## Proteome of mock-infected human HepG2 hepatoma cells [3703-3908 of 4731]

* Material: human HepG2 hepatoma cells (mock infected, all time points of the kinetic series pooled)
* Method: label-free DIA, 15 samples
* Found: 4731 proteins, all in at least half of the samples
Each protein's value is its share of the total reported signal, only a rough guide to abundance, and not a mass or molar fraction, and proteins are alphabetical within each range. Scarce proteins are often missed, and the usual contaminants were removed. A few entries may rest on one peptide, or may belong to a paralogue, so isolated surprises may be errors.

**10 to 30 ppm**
* Actin-related protein 8 (ACTR8) [Q9H981]
* Arf-GAP domain and FG repeat-containing protein 2 (AGFG2) [O95081]
* Cytosolic carboxypeptidase 1 (AGTPBP1) [Q9UPW5]
* Adenylate kinase isoenzyme 1 (AK1) [P00568]
* Alpha-ketoglutarate-dependent dioxygenase alkB homolog 7, mitochondrial (ALKBH7) [Q9BT30]
* tRNA endonuclease ANKZF1 (ANKZF1) [Q9H8Y5]
* AP-1 complex subunit sigma-3 (AP1S3) [Q96PC3]
* ADP-ribosylation factor 6 (ARF6) [P62330]
* Arfaptin-2 (ARFIP2) [P53365]
* Rho GTPase-activating protein 12 (ARHGAP12) [Q8IWW6]
* Rho guanine nucleotide exchange factor 16 (ARHGEF16) [Q5VV41]
* Ankyrin repeat and SOCS box protein 9 (ASB9) [Q96DX5]
* Ubiquitin-like-conjugating enzyme ATG3 (ATG3) [Q9NT62]
* Autophagy-related protein 9A (ATG9A) [Q7Z3C6]
* ATPase inhibitor, mitochondrial (ATP5IF1) [Q9UII2]
* BRISC and BRCA1-A complex member 2 (BABAM2) [Q9NXR7]
* BAG family molecular chaperone regulator 5 (BAG5) [Q9UL15]
* Ubiquitin carboxyl-terminal hydrolase BAP1 (BAP1) [Q92560]
* BRCA2 and CDKN1A-interacting protein (BCCIP) [Q9P287]
* BH3-interacting domain death agonist (BID) [P55957]
* Biorientation of chromosomes in cell division protein 1-like 1 (BOD1L1) [Q8NFC6]
* BSD domain-containing protein 1 (BSDC1) [Q9NW68]
* Caspase activity and apoptosis inhibitor 1 (CAAP1) [Q9H8G2]
* Splicing factor Cactin (CACTIN) [Q8WUQ7]
* Major centromere autoantigen B (CENPB) [P07199]
* Ceramide transfer protein (CERT1) [Q9Y5P4]
* Chromosome alignment-maintaining phosphoprotein 1 (CHAMP1) [Q96JM3]
* COX assembly mitochondrial protein homolog (CMC1) [Q7Z7K0]
* COMM domain-containing protein 1 (COMMD1) [Q8N668]
* COMM domain-containing protein 2 (COMMD2) [Q86X83]
* COMM domain-containing protein 9 (COMMD9) [Q9P000]
* Carboxypeptidase N subunit 2 (CPN2) [P22792]
* CTD nuclear envelope phosphatase 1 (CTDNEP1) [O95476]
* CTD small phosphatase-like protein 2 (CTDSPL2) [Q05D32]
* Cubilin (CUBN) [O60494]
* Cullin-4B (CUL4B) [Q13620]
* Dystroglycan 1 (DAG1) [Q14118]
* D-amino-acid oxidase (DAO) [P14920]
* DDB1- and CUL4-associated factor 11 (DCAF11) [Q8TEB1]
* Dephospho-CoA kinase domain-containing protein (DCAKD) [Q8WVC6]
* ATP-dependent RNA helicase DDX3X (DDX3X) [O00571]
* Dehydrogenase/reductase SDR family member 13 (DHRS13) [Q6UX07]
* Probable ATP-dependent RNA helicase DHX35 (DHX35) [Q9H5Z1]
* Divergent protein kinase domain 1A (DIPK1A) [Q5T7M9]
* Protein kintoun (DNAAF2) [Q9NVR5]
* DnaJ homolog subfamily B member 2 (DNAJB2) [P25686]
* Dedicator of cytokinesis protein 8 (DOCK8) [Q8NF50]
* Protein C-mannosyl-transferase DPY19L3 (DPY19L3) [Q6ZPD9]
* tRNA-dihydrouridine(20) synthase [NAD(P)+]-like (DUS2) [Q9NX74]
* Endothelial differentiation-related factor 1 (EDF1) [O60869]
* Elongation factor-like GTPase 1 (EFL1) [Q7Z2Z2]
* Eukaryotic translation initiation factor 4B (EIF4B) [P23588]
* EARP and GARP complex-interacting protein 1 (EIPR1) [Q53HC9]
* Elongator complex protein 2 (ELP2) [Q6IA86]
* EPM2A-interacting protein 1 (EPM2AIP1) [Q7L775]
* Endogenous retrovirus group 3 member 1 Env polyprotein (ERV3-1) [Q14264]
* Protein NOXP20 (FAM114A1) [Q8IWE2]
* Protein FAM83G (FAM83G) [A6ND36]
* F-box only protein 38 (FBXO38) [Q6PIJ6]
* Protein fem-1 homolog B (FEM1B) [Q9UK73]
* FK506-binding protein 15 (FKBP15) [Q5T1M5]
* FAD synthase (FLAD1) [Q8NFF5]
* Protein FRG1 (FRG1) [Q14331]
* FUN14 domain-containing protein 1 (FUNDC1) [Q8IVP5]
* Ras GTPase-activating protein-binding protein 2 (G3BP2) [Q9UN86]
* GA-binding protein alpha chain (GABPA) [Q06546]
* Guanidinoacetate N-methyltransferase (GAMT) [Q14353]
* Transcription factor GATA-4 (GATA4) [P43694]
* Transcriptional repressor p66-beta (GATAD2B) [Q8WXI9]
* Glucokinase regulatory protein (GCKR) [Q14397]
* Beta-1,3-galactosyl-O-glycosyl-glycoprotein beta-1,6-N-acetylglucosaminyltransferase 3 (GCNT3) [O95395]
* Gem-associated protein 5 (GEMIN5) [Q8TEQ6]
* Glycerate kinase (GLYCTK) [Q8IVS8]
* Mannose-1-phosphate guanylyltransferase regulatory subunit alpha (GMPPA) [Q96IJ6]
* Glucosamine-6-phosphate deaminase 2 (GNPDA2) [Q8TDQ7]
* Golgi membrane protein 1 (GOLM1) [Q8NBJ4]
* GRAM domain-containing protein 4 (GRAMD4) [Q6IC98]
* Glutathione S-transferase Mu 3 (GSTM3) [P21266]
* Histone H1.1 (H1-1) [Q02539]
* HLA class I histocompatibility antigen, alpha chain E (HLA-E) [P13747]
* Haptoglobin-related protein (HPR) [P00739]
* Immunoglobulin-binding protein 1 (IGBP1) [P78318]
* Immunoglobulin superfamily member 8 (IGSF8) [Q969P0]
* Inositol polyphosphate 1-phosphatase (INPP1) [P49441]
* Iron-responsive element-binding protein 2 (IREB2) [P48200]
* Ubiquitin-like protein ISG15 (ISG15) [P05161]
* IST1 homolog (IST1) [P53990]
* E3 ubiquitin-protein ligase Itchy homolog (ITCH) [Q96J02]
* Tyrosine-protein kinase JAK1 (JAK1) [P23458]
* Jupiter microtubule associated homolog 1 (JPT1) [Q9UK76]
* KN motif and ankyrin repeat domain-containing protein 2 (KANK2) [Q63ZY3]
* KAT8 regulatory NSL complex subunit 1 (KANSL1) [Q7Z3B3]
* Histone acetyltransferase KAT7 (KAT7) [O95251]
* E3 ubiquitin-protein ligase KCMF1 (KCMF1) [Q9P0J7]
* Uncharacterized protein KIAA1671 (KIAA1671) [Q9BY89]
* Kinase D-interacting substrate of 220 kDa (KIDINS220) [Q9ULH0]
* LanC-like protein 2 (LANCL2) [Q9NS86]
* Leukocyte receptor cluster member 8 (LENG8) [Q96PV6]
* Leucine-rich repeat-containing protein 57 (LRRC57) [Q8N9N7]
* Mediator of RNA polymerase II transcription subunit 11 (MED11) [Q9P086]
* Mediator of RNA polymerase II transcription subunit 15 (MED15) [Q96RN5]
* Mediator of RNA polymerase II transcription subunit 24 (MED24) [O75448]
* Menin (MEN1) [O00255]
* 7SK snRNA methylphosphate capping enzyme (MEPCE) [Q7L2J0]
* N(6)-adenosine-methyltransferase catalytic subunit METTL3 (METTL3) [Q86U44]
* MMS19 nucleotide excision repair protein homolog (MMS19) [Q96T76]
* Large ribosomal subunit protein mL63 (MRPL57) [Q9BQC6]
* Ribosome-recycling factor, mitochondrial (MRRF) [Q96E11]
* DNA mismatch repair protein Msh2 (MSH2) [P43246]
* Translation initiation factor IF-3, mitochondrial (MTIF3) [Q9H2K0]
* Myotubularin-related protein 10 (MTMR10) [Q9NXD2]
* E3 ubiquitin-protein ligase MYCBP2 (MYCBP2) [O75592]
* N-alpha-acetyltransferase 15, NatA auxiliary subunit (NAA15) [Q9BXJ9]
* Nicotinamide phosphoribosyltransferase (NAMPT) [P43490]
* N-acetyltransferase 8 (NAT8) [Q9UHE5]
* Protein NDRG2 (NDRG2) [Q9UN36]
* NADH dehydrogenase [ubiquinone] 1 alpha subcomplex subunit 3 (NDUFA3) [O95167]
* NADH dehydrogenase (ubiquinone) complex I, assembly factor 6 (NDUFAF6) [Q330K2]
* NACHT, LRR and PYD domains-containing protein 12 (NLRP12) [P59046]
* Nucleoplasmin-3 (NPM3) [O75607]
* Nuclear receptor subfamily 2 group C member 2 (NR2C2) [P49116]
* Nuclear receptor-binding protein (NRBP1) [Q9UHY1]
* NudC domain-containing protein 2 (NUDCD2) [Q8WVJ2]
* Nucleoporin NUP42 (NUP42) [O15504]
* Nucleoredoxin (NXN) [Q6DKJ4]
* UDP-N-acetylglucosamine--peptide N-acetylglucosaminyltransferase 110 kDa subunit (OGT) [O15294]
* Calcium release-activated calcium channel protein 1 (ORAI1) [Q96D31]
* Oxysterol-binding protein-related protein 11 (OSBPL11) [Q9BXB4]
* cGMP-inhibited 3',5'-cyclic phosphodiesterase 3B (PDE3B) [Q13370]
* Retinal rod rhodopsin-sensitive cGMP 3',5'-cyclic phosphodiesterase subunit delta (PDE6D) [O43924]
* [Pyruvate dehydrogenase [acetyl-transferring]]-phosphatase 2, mitochondrial (PDP2) [Q9P2J9]
* All trans-polyprenyl-diphosphate synthase PDSS1 (PDSS1) [Q5T2R2]
* Retrotransposon-derived protein PEG10 (PEG10) [Q86TG7]
* PHD finger protein 14 (PHF14) [O94880]
* Phosphatidylinositol 4-kinase type 2-beta (PI4K2B) [Q8TCG2]
* Phosphoinositide 3-kinase regulatory subunit 4 (PIK3R4) [Q99570]
* Pleckstrin homology domain-containing family G member 3 (PLEKHG3) [A1L390]
* DNA polymerase beta (POLB) [P06746]
* DNA polymerase delta catalytic subunit (POLD1) [P28340]
* DNA-directed RNA polymerase I subunit RPA12 (POLR1H) [Q9P1U0]
* DNA-directed RNA polymerase III subunit RPC1 (POLR3A) [O14802]
* Vitamin K-dependent protein C (PROC) [P04070]
* Ribose-phosphate pyrophosphokinase 1 (PRPS1) [P60891]
* Tyrosine-protein phosphatase non-receptor type 11 (PTPN11) [Q06124]
* Ras-related protein Rab-3D (RAB3D) [O95716]
* Rab5 GDP/GTP exchange factor (RABGEF1) [Q9UJ41]
* RAB11-binding protein RELCH (RELCH) [Q9P260]
* Rhophilin-2 (RHPN2) [Q8IUC4]
* Telomere-associated protein RIF1 (RIF1) [Q5UIP0]
* Ribosomal protein S6 kinase alpha-1 (RPS6KA1) [Q15418]
* RNA 3'-terminal phosphate cyclase (RTCA) [O00442]
* Protein Smaug homolog 2 (SAMD4B) [Q5PRF9]
* SR-related and CTD-associated factor 8 (SCAF8) [Q9UPN6]
* Short coiled-coil protein (SCOC) [Q9UIL1]
* Syndecan-1 (SDC1) [P18827]
* Protein transport protein Sec24B (SEC24B) [O95487]
* Thioredoxin reductase-like selenoprotein T (SELENOT) [P62341]
* Protein SERAC1 (SERAC1) [Q96JX3]
* Actin-histidine N-methyltransferase (SETD3) [Q86TU7]
* SH3 domain-binding protein 4 (SH3BP4) [Q9P0V3]
* Sialin (SLC17A5) [Q9NRA2]
* Mitochondrial coenzyme A transporter SLC25A42 (SLC25A42) [Q86VD7]
* Long-chain fatty acid transport protein 3 (SLC27A3) [Q5K4L6]
* Solute carrier family 35 member B1 (SLC35B1) [P78383]
* Small integral membrane protein 7 (SMIM7) [Q9BQ49]
* Vacuolar-sorting protein SNF8 (SNF8) [Q96H20]
* S1 RNA-binding domain-containing protein 1 (SRBD1) [Q8N5C6]
* SRC kinase signaling inhibitor 1 (SRCIN1) [Q9C0H9]
* CMP-N-acetylneuraminate-beta-galactosamide-alpha-2,3-sialyltransferase 1 (ST3GAL1) [Q11201]
* STE20/SPS1-related proline-alanine-rich protein kinase (STK39) [Q9UEW8]
* Storkhead-box protein 1 (STOX1) [Q6ZVD7]
* Synaptopodin (SYNPO) [Q8N3V7]
* TBC1 domain family member 23 (TBC1D23) [Q9NUY8]
* Tubulin-specific chaperone E (TBCE) [Q15813]
* Serine/threonine-protein kinase TBK1 (TBK1) [Q9UHD2]
* Telomeric repeat-binding factor 2 (TERF2) [Q15554]
* Thrombospondin-1 (THBS1) [P07996]
* THO complex subunit 3 (THOC3) [Q96J01]
* Fructose-2,6-bisphosphatase TIGAR (TIGAR) [Q9NQ88]
* Tight junction-associated protein 1 (TJAP1) [Q5JTD0]
* Putative divalent cation/proton antiporter TMEM165 (TMEM165) [Q9HC07]
* Transmembrane protein 53 (TMEM53) [Q6P2H8]
* Transmembrane protein 59 (TMEM59) [Q9BXS4]
* Sigma intracellular receptor 2 (TMEM97) [Q5BJF2]
* BTB/POZ domain-containing adapter for CUL3-mediated RhoA degradation protein 2 (TNFAIP1) [Q13829]
* Tensin-3 (TNS3) [Q68CZ2]
* TOR2A
* Two pore channel protein 1 (TPCN1) [Q9ULQ1]
* Telomerase RNA component interacting RNase (TRIR) [Q9BQ61]
* Tetratricopeptide repeat protein 13 (TTC13) [Q8NBP0]
* Tetratricopeptide repeat protein 17 (TTC17) [Q96AE7]
* Peroxisomal leader peptide-processing protease (TYSND1) [Q2T9J0]
* Ubiquitin-like modifier-activating enzyme 5 (UBA5) [Q9GZZ9]
* Ubiquitin-associated protein 2-like (UBAP2L) [Q14157]
* Ubiquilin-2 (UBQLN2) [Q9UHD9]
* Ubiquitin carboxyl-terminal hydrolase 15 (USP15) [Q9Y4E8]
* Ubiquitin carboxyl-terminal hydrolase 33 (USP33) [Q8TEY7]
* Guanine nucleotide exchange factor VAV2 (VAV2) [P52735]
* Deubiquitinating protein VCPIP1 (VCPIP1) [Q96JH7]
* Protein virilizer homolog (VIRMA) [Q69YN4]
* Vacuolar protein sorting-associated protein 11 homolog (VPS11) [Q9H270]
* Vacuolar protein sorting-associated protein 28 homolog (VPS28) [Q9UK41]
* WD repeat-containing protein 89 (WDR89) [Q96FK6]
* Protein YIPF1 (YIPF1) [Q9Y548]
* YTH domain-containing family protein 2 (YTHDF2) [Q9Y5A9]
* Zinc finger protein 346 (ZNF346) [Q9UL40]